**At5g61990 – Pentatricopeptide repeat-containing protein At5g61990, mitochondrial in Arabidopsis thaliana [Q9FIT7]**

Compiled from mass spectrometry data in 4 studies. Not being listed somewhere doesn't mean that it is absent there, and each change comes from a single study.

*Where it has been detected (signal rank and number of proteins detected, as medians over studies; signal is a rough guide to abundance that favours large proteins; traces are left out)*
- root | no. 3200 of 7100 (2 studies, 3100 to 3300)

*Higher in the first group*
- imbibed (48 h) vs after-ripened seeds, monosomal fraction — seeds of Arabidopsis thaliana accession Col-0 — 10x (n=3)

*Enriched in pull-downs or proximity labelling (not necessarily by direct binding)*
- mtIF3-HA pull-down vs wild-type control pull-down — anti-HA pull-downs from mitochondria purified from Arabidopsis thaliana — quantified only in mtIF3-HA (n=2)